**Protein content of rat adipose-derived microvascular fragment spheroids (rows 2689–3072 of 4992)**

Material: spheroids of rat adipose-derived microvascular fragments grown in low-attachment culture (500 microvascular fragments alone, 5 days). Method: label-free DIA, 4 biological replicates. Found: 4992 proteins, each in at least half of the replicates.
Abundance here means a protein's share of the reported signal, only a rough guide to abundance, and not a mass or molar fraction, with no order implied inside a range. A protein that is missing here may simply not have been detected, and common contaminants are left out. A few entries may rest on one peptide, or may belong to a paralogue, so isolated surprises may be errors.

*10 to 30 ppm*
* AABR07034438.1 UBX domain protein 7
* Abcf1 ATP-binding cassette sub-family F member 1
* Abhd12 Lysophosphatidylserine lipase ABHD12
* Abhd16a Phosphatidylserine lipase ABHD16A
* AC139642.2 Translation machinery associated 7 homolog
* Acad8 Acyl-CoA dehydrogenase family, member 8
* Acox3 Peroxisomal acyl-coenzyme A oxidase 3
* Acsf2 Medium-chain acyl-CoA ligase ACSF2, mitochondrial
* Acsf3 Acyl-CoA synthetase family member 3
* Actr10 Actin related protein 10
* Adam10 Disintegrin and metalloproteinase domain-containing protein 10
* Agpat4 1-acyl-sn-glycerol-3-phosphate acyltransferase delta
* Akt1s1 AKT1 substrate 1
* Aldh1a2 Retinal dehydrogenase 2
* Alg9 Mannosyltransferase
* Alox5ap Arachidonate 5-lipoxygenase-activating protein
* Amacr Alpha-methylacyl-CoA racemase
* Amdhd2 N-acetylglucosamine-6-phosphate deacetylase
* Angptl4 Angiopoietin-related protein 4
* Arfgap1 ADP-ribosylation factor GTPase-activating protein 1
* Arfgef2 Brefeldin A-inhibited guanine nucleotide-exchange protein 2
* Arhgef12 Rho guanine nucleotide exchange factor 12
* Arhgef2 Rho guanine nucleotide exchange factor 2
* Arpc5l Actin-related protein 2/3 complex subunit 5-like protein
* Arsl Arylsulfatase E
* Ascc2 Activating signal cointegrator 1 complex subunit 2
* Asph Aspartate-beta-hydroxylase
* Asrgl1 Isoaspartyl peptidase/L-asparaginase
* Ate1 Arginyl-tRNA--protein transferase 1
* Atg3 Ubiquitin-like-conjugating enzyme ATG3
* Atg5 Autophagy protein 5
* Babam1 BRISC and BRCA1-A complex member 1
* Bag5 BAG family molecular chaperone regulator 5
* Bcap29 B-cell receptor-associated protein
* Bcas2 Pre-mRNA-splicing factor SPF27
* Bola1 BolA family member 1
* C1qtnf3 C1q and TNF related 3
* C1r C1r protein
* Ca1 Carbonic anhydrase 1
* Cacna2d1 Voltage-dependent calcium channel subunit alpha-2/delta-1
* Camk2g Calcium/calmodulin-dependent protein kinase type II subunit gamma
* Casp1 Caspase-1
* Ccar2 Cell cycle and apoptosis regulator 2
* Ccdc115 Coiled-coil domain containing 115
* Ccdc25 Coiled-coil domain-containing protein 25
* Ccdc6 Coiled-coil domain containing 6
* Ccdc90b Coiled-coil domain-containing protein 90B, mitochondrial
* Ccny Cyclin Y
* Cd2ap CD2-associated protein
* Cd86 CD86 molecule
* Cdh2 Cadherin-2
* Cdk4 Cyclin-dependent kinase 4
* Cdkl2 Cyclin-dependent kinase-like 2
* Cert1 Ceramide transfer protein
* Chkb Choline/ethanolamine kinase
* Chmp2a Charged multivesicular body protein 2A
* Chst11 Carbohydrate sulfotransferase 11
* Cldn5 Claudin-5
* Cln3 Battenin
* Clptm1l CLPTM1-like
* Cnot2 CCR4-NOT transcription complex, subunit 2
* Cnrip1 CB1 cannabinoid receptor-interacting protein 1
* Col18a1 Collagen type XVIII alpha 1 chain
* Col1a2 Collagen alpha-2(I) chain
* Commd8 COMM domain containing 8
* Copg2 Coatomer subunit gamma-2
* Coq3 Ubiquinone biosynthesis O-methyltransferase, mitochondrial
* Coq9 Ubiquinone biosynthesis protein COQ9, mitochondrial
* Coro7 Coronin-7
* Cox15 Cytochrome c oxidase assembly homolog COX15
* Cpne8 Copine 8
* Creg1 Cellular repressor of E1A-stimulated genes 1
* Cryz Quinone oxidoreductase
* Csf3 Granulocyte colony-stimulating factor
* Cstf3 Cleavage stimulation factor subunit 3
* Ctc1 CST complex subunit CTC1
* Cul4b Cullin 4B
* Cwf19l1 CWF19 like cell cycle control factor 1
* Cxadr Coxsackievirus and adenovirus receptor homolog
* Dcakd Dephospho-CoA kinase domain-containing protein
* Dctn4 Dynactin subunit 4
* Dctn5 Dynactin subunit 5
* Dcun1d5 DCN1-like protein 5
* Dek Protein DEK
* Dennd4c DENN domain containing 4C
* Denr Density-regulated protein
* Dguok Deoxyguanosine kinase
* Dhfr Dihydrofolate reductase
* Dhps Deoxyhypusine synthase
* Dnajb1 DnaJ heat shock protein family (Hsp40) member B1
* Dnajb4 DnaJ heat shock protein family (Hsp40) member B4
* Dnajc25 DnaJ homolog subfamily C member 25
* Dnm3 Dynamin-3
* Dpagt1 UDP-N-acetylglucosamine--dolichyl-phosphate N-acetylglucosaminephosphotransferase
* Dr1 Protein Dr1
* Dynlt1 Dynein light chain Tctex-type 1
* Eef1e1 Eukaryotic translation elongation factor 1 epsilon 1
* Eif4e3 Eukaryotic translation initiation factor 4E family member 3
* Elovl5 Very long chain fatty acid elongase 5
* Enoph1 Enolase-phosphatase E1
* ENSRNOG00000068816 39S ribosomal protein L50, mitochondrial
* Epb41 Protein 4.1
* Epb41l1 Band 4.1-like protein 1
* Epm2aip1 EPM2A interacting protein 1
* Eps15 Epidermal growth factor receptor pathway substrate 15
* Ergic2 Endoplasmic reticulum-Golgi intermediate compartment protein
* Erlec1 Endoplasmic reticulum lectin
* Exoc1 Exocyst complex component 1
* Exoc2 Exocyst complex component 2
* Exosc7 Exosome component 7
* Fabp3 Fatty acid-binding protein, heart
* Fam234a Protein FAM234A
* Fam98a Protein FAM98A
* Fcho2 F-BAR domain only protein 2
* Fech Ferrochelatase
* Fgf2 Fibroblast growth factor 2
* Fn3krp protein-ribulosamine 3-kinase
* Fnbp1 Formin-binding protein 1
* Gabpa GA binding protein transcription factor subunit alpha
* Gak Cyclin-G-associated kinase
* Gar1 H/ACA ribonucleoprotein complex subunit 1
* Gatd1 Glutamine amidotransferase like class 1 domain containing 1
* Gbf1 Golgi brefeldin A resistant guanine nucleotide exchange factor 1
* Gk Glycerol kinase
* GLTP Glycolipid transfer protein
* Golga5 Golgin subfamily A member 5
* Golph3 Golgi phosphoprotein 3
* Gosr1 Golgi SNAP receptor complex member 1
* Gpaa1 Glycosylphosphatidylinositol anchor attachment 1
* Gphn Gephyrin
* Grem1 Gremlin-1
* Gsk3b Glycogen synthase kinase-3 beta
* Gsta4 Glutathione S-transferase alpha-4
* Gtf2a1 Transcription initiation factor IIA subunit 1
* Gtf2a2 Transcription initiation factor IIA subunit 2
* Gtpbp1 GTP-binding protein 1
* H2ax Histone H2A
* Hddc2 5'-deoxynucleotidase HDDC2
* Hikeshi Protein Hikeshi
* Homer3 Homer protein homolog 3
* Hsdl1 Inactive hydroxysteroid dehydrogenase-like protein 1
* Idua Alpha-L-iduronidase
* Ifi47 Interferon gamma inducible protein 47
* Igh-1a Ig gamma-2B chain C region
* Ilkap Integrin-linked kinase-associated serine/threonine phosphatase 2C
* Irf2bp2 Interferon regulatory factor 2 binding protein 2
* Irf2bpl Probable E3 ubiquitin-protein ligase IRF2BPL
* Itch E3 ubiquitin-protein ligase
* Itga3 Integrin alpha 3 variant A
* Itgb3 Integrin beta-3
* Junb Transcription factor JunB
* Kcmf1 E3 ubiquitin-protein ligase KCMF1
* Krt18 Keratin, type I cytoskeletal 18
* Lactb Lactamase, beta
* Lage3 Uncharacterized protein
* Larp7 La-related protein 7
* Letmd1 LETM1 domain containing 1
* Lgals5 Galectin-5
* LOC100361934 NADH dehydrogenase [ubiquinone] 1 beta subcomplex subunit 4
* LOC690000 Similar to CG3740-PA
* Lpar1 Lysophosphatidic acid receptor 1
* Lrrc47 Leucine rich repeat containing 47
* Lsg1 Large subunit GTPase 1 homolog
* Lsm14a LSM14A mRNA processing body assembly factor
* Lss Lanosterol synthase
* Maged1 Melanoma-associated antigen D1
* Man1a1 alpha-1,2-Mannosidase
* Man1b1 Endoplasmic reticulum mannosyl-oligosaccharide 1,2-alpha-mannosidase
* Man2c1 Alpha-mannosidase 2C1
* Map1a Microtubule-associated protein 1A
* Map2k2 Dual specificity mitogen-activated protein kinase kinase 2
* Map2k3 Mitogen activated protein kinase kinase 3
* Map3k20 Mitogen-activated protein kinase kinase kinase 20
* Map4k4 Mitogen-activated protein kinase kinase kinase kinase 4
* Mapkapk5 non-specific serine/threonine protein kinase
* Mapre2 Microtubule-associated protein RP/EB family member 2
* Marchf5 Membrane associated ring-CH-type finger 5
* Mcrip1 Mapk-regulated corepressor-interacting protein 1
* Mettl1 tRNA (guanine-N(7)-)-methyltransferase
* Micu2 Calcium uptake protein 2, mitochondrial
* Mien1 Migration and invasion enhancer 1
* Mkln1 Muskelin
* Mmp12 Macrophage metalloelastase
* Mocs1 Molybdenum cofactor synthesis 1
* Morf4l2 Mortality factor 4-like protein 2
* Mri1 Methylthioribose-1-phosphate isomerase
* Mrpl11 Large ribosomal subunit protein uL11m
* Mrpl13 Mitochondrial ribosomal protein L13
* Mrpl21 Mitochondrial ribosomal protein L21
* Mrpl4 Mitochondrial ribosomal protein L4
* Mrpl41 Large ribosomal subunit protein mL41
* Mrpl45 Mitochondrial ribosomal protein L45
* Mrpl47 Mitochondrial ribosomal protein L47
* Mrps11 Mitochondrial ribosomal protein S11
* Mrps23 Mitochondrial ribosomal protein S23
* Mrps25 Small ribosomal subunit protein mS25
* Mrps26 Small ribosomal subunit protein mS26
* Mrps27 Mitochondrial ribosomal protein S27
* Mtor Serine/threonine-protein kinase mTOR
* Mybbp1a Myb-binding protein 1A
* Naa20 N(alpha)-acetyltransferase 20, NatB catalytic subunit
* Naa25 N-alpha-acetyltransferase 25, NatB auxiliary subunit
* Naaa N-acylethanolamine-hydrolyzing acid amidase
* Nck1 Cytoplasmic protein
* Ndufaf4 NADH dehydrogenase [ubiquinone] 1 alpha subcomplex assembly factor 4
* Necap2 Adaptin ear-binding coat-associated protein 2
* Nek7 Serine/threonine-protein kinase Nek7
* Nek9 NIMA-related kinase 9
* Nisch Nischarin
* Nmnat1 Nicotinamide-nucleotide adenylyltransferase
* Nop56 NOP56 ribonucleoprotein
* Nop58 Nucleolar protein 58
* Npl N-acetylneuraminate lyase
* Nrbp1 Nuclear receptor binding protein 1
* Nudt2 Bis(5'-nucleosyl)-tetraphosphatase [asymmetrical]
* Nufip2 Nuclear FMR1 interacting protein 2
* Numb Protein numb homolog
* Nup214 Nucleoporin 214
* Nup54 Nuclear pore complex protein Nup54
* Nup62 Nuclear pore glycoprotein p62
* Ogfr Opioid growth factor receptor
* Opa3 Optic atrophy 3 (autosomal recessive, with chorea and spastic paraplegia)
* Oplah 5-oxoprolinase
* Ormdl2 ORM1-like protein
* Osbpl11 Oxysterol-binding protein
* Osbpl9 Oxysterol-binding protein
* Ostm1 Osteoclastogenesis associated transmembrane protein 1
* Oxnad1 Oxidoreductase NAD-binding domain containing 1
* Pacsin2 Protein kinase C and casein kinase substrate in neurons 2 protein
* Papola Poly(A) polymerase
* Pcolce Procollagen C-endopeptidase enhancer 1
* Pdia5 Protein disulfide-isomerase A5
* Pdlim4 PDZ and LIM domain protein 4
* Pecr Peroxisomal trans-2-enoyl-CoA reductase
* Pelo Protein pelota homolog
* Pfkm ATP-dependent 6-phosphofructokinase, muscle type
* Pigt Phosphatidylinositol glycan anchor biosynthesis, class T
* Pin4 Peptidyl-prolyl cis-trans isomerase
* Pip4k2c Phosphatidylinositol 5-phosphate 4-kinase type-2 gamma
* Pla2g7 Phospholipase A2 group VII
* Plcb3 1-phosphatidylinositol 4,5-bisphosphate phosphodiesterase beta-3
* Plcg1 1-phosphatidylinositol 4,5-bisphosphate phosphodiesterase gamma-1
* Plekho2 Pleckstrin homology domain containing O2
* Plin1 Perilipin-1
* Plpbp Pyridoxal phosphate homeostasis protein
* Pnpla6 Patatin-like phospholipase domain containing 6
* Poldip2 DNA polymerase delta interacting protein 2
* Polr2h DNA-directed RNA polymerases I, II, and III subunit RPABC3
* Polr2i DNA-directed RNA polymerase subunit
* Pomgnt1 Protein O-linked-mannose beta-1,2-N-acetylglucosaminyltransferase 1
* Ppa2 inorganic diphosphatase
* Ppih Peptidyl-prolyl cis-trans isomerase
* Ppil3 Peptidyl-prolyl cis-trans isomerase-like 3
* Ppm1f Protein phosphatase 1F
* Ppp2r5c Serine/threonine-protein phosphatase 2A 56 kDa regulatory subunit
* Ppp3cb Serine/threonine-protein phosphatase 2B catalytic subunit beta isoform
* Ppp4r1 Serine/threonine-protein phosphatase 4 regulatory subunit 1
* Ppp4r3a Protein phosphatase 4, regulatory subunit 3A
* Prkcd Protein kinase C delta type
* Prpf40a Pre-mRNA processing factor 40 homolog A
* Prrx1 Paired mesoderm homeobox protein 1
* Psat1 Phosphoserine aminotransferase
* Psmf1 Proteasome inhibitor PI31 subunit
* Ptges2 Prostaglandin E synthase 2
* Ptk7 Protein tyrosine kinase 7
* Ptpn9 Tyrosine-protein phosphatase non-receptor type 9
* Puf60 Poly(U)-binding-splicing factor PUF60
* Pxn Paxillin
* Rab12 Ras-related protein Rab-12
* Rab22a RAB22A, member RAS oncogene family
* Rab3gap1 Rab3 GTPase-activating protein catalytic subunit
* Rab4b Ras-related protein Rab-4B
* Rabgap1 RAB GTPase activating protein 1
* Rabl6 RAB, member RAS oncogene family-like 6
* Rap1gds1 Rap1 GTPase-GDP dissociation stimulator 1
* Raver1 Ribonucleoprotein PTB-binding 1
* Rbm39 RNA binding motif protein 39
* Rhob Rho-related GTP-binding protein RhoB
* Rmdn3 Regulator of microtubule dynamics protein 3
* Rnf40 E3 ubiquitin-protein ligase BRE1B
* Rnf7 Ring finger protein 7
* Rwdd4 RWD domain-containing protein 4
* S100a1 Protein S100-A1
* S1pr2 Sphingosine 1-phosphate receptor 2
* Samhd1 Deoxynucleoside triphosphate triphosphohydrolase SAMHD1
* Sco1 Synthesis of cytochrome C oxidase 1
* Scrib Scribble planar cell polarity protein
* Scrn3 Secernin 3
* Sdc4 Syndecan-4
* Sde2 UBL fusion protein SDE2
* Sdf2 Stromal cell derived factor 2
* Sec61a2 SEC61 translocon subunit alpha 2
* Selenot Thioredoxin reductase-like selenoprotein T
* Serpinb3a Serpin family B member 3A
* Sf3a2 Splicing factor 3A subunit 2
* Sf3b4 Splicing factor 3B subunit 4
* Sfpq Splicing factor proline and glutamine rich
* Siae Sialate O-acetylesterase
* Skic3 Tetratricopeptide repeat domain 37
* Slc25a25 Mitochondrial adenyl nucleotide antiporter SLC25A25
* Slc27a4 Solute carrier family 27 member 4
* Slc30a9 Proton-coupled zinc antiporter SLC30A9, mitochondrial
* Slc31a1 High affinity copper uptake protein 1
* Slc35f6 Solute carrier family 35 member F6
* Slc39a14 Solute carrier family 39 member 14
* Slc4a7 Sodium bicarbonate cotransporter 3
* Smpd2 Sphingomyelin phosphodiesterase 2
* Snf8 Vacuolar-sorting protein SNF8
* Snrnp200 U5 small nuclear ribonucleoprotein 200 kDa helicase
* Snrpb2 Small nuclear ribonucleoprotein polypeptide B2
* Snx7 Sorting nexin 7
* Sord Sorbitol dehydrogenase
* Sphk2 Sphingosine kinase 2
* Spr Sepiapterin reductase
* Sptlc1 Serine palmitoyltransferase 1
* Sqstm1 Sequestosome-1
* Srsf11 Serine and arginine rich splicing factor 11
* Srsf6 Serine/arginine-rich splicing factor 6
* Srxn1 sulfiredoxin
* Steap3 Metalloreductase STEAP3
* Stk10 Serine/threonine-protein kinase 10
* Stmn1 Stathmin
* Stx5 Syntaxin-5
* Stx6 Syntaxin-6
* Stx7 Syntaxin-7
* Stx8 Syntaxin-8
* Stxbp3 Syntaxin binding protein 3
* Tbl1x Transducin (beta)-like 1 X-linked
* Tcp11l1 T-complex 11 like 1
* Tfpi Tissue factor pathway inhibitor
* Tfrc Transferrin receptor protein 1
* Tgfb1 Transforming growth factor beta-1 proprotein
* Thumpd1 THUMP domain containing 1
* Timm17b Translocase of inner mitochondrial membrane 17b
* Timm23 Mitochondrial import inner membrane translocase subunit Tim23
* Timp2 Metalloproteinase inhibitor 2
* Tln2 Talin 2
* Tmem126a Transmembrane protein 126A
* Tmem167b Protein kish
* Tmem30a Cell cycle control protein 50A
* Tmem47 Transmembrane protein 47
* Tmem65 RGD1563224 protein
* Tmtc3 dolichyl-phosphate-mannose--protein mannosyltransferase
* Tnpo3 Transportin 3
* Tor1aip2 Torsin-1A-interacting protein 2
* Tpd52 Tumor protein D52
* Trabd TraB domain containing
* Trappc4 Trafficking protein particle complex subunit 4
* Trappc5 Trafficking protein particle complex subunit 5
* Trarg1 Trafficking regulator of GLUT4 1
* Trim25 Tripartite motif-containing 25
* Trim3 Tripartite motif-containing protein 3
* Trim47 Tripartite motif-containing 47
* Tsc22d4 TSC22 domain family protein 4
* Tspan4 Tetraspanin
* Tstd3 Thiosulfate sulfurtransferase like domain containing 3
* Ttc1 Tetratricopeptide repeat domain 1
* Tubg1 Tubulin gamma-1 chain
* Ube2g1 Ubiquitin-conjugating enzyme E2 G1
* Ube2l6 Ubiquitin/ISG15-conjugating enzyme E2 L6
* Ube2r2 Ubiquitin-conjugating enzyme E2R 2
* Ubl4a Ubiquitin-like protein 4A
* Ubr1 E3 ubiquitin-protein ligase
* Uchl5 Ubiquitin carboxyl-terminal hydrolase
* Uqcr10 Complex III subunit 9
* Vps25 Vacuolar protein-sorting-associated protein 25
* Vps33a Vacuolar protein sorting-associated protein 33A
* Vps39 VPS39 subunit of HOPS complex
* Vps41 Vacuolar protein sorting-associated protein 41 homolog
* Vti1b Vesicle transport through interaction with t-SNAREs homolog 1B
* Washc2 WASH complex subunit 2
* Wasl Actin nucleation-promoting factor WASL
* Wdr12 Ribosome biogenesis protein WDR12
* Wdr45b WD repeat domain 45B
* Wipf1 WAS/WASL-interacting protein family member 1
* Wls Protein wntless homolog
* Xpo7 Exportin 7
* Xrcc4 X-ray repair cross complementing 4
* Xrn2 5'-3' exoribonuclease
* Xxylt1 Xyloside xylosyltransferase 1
* Zc3hav1 Zinc finger CCCH-type antiviral protein 1
* Zng1 Zinc-regulated GTPase metalloprotein activator 1
* Zpr1 ZPR1 zinc finger
* Zranb2 Zinc finger Ran-binding domain-containing protein 2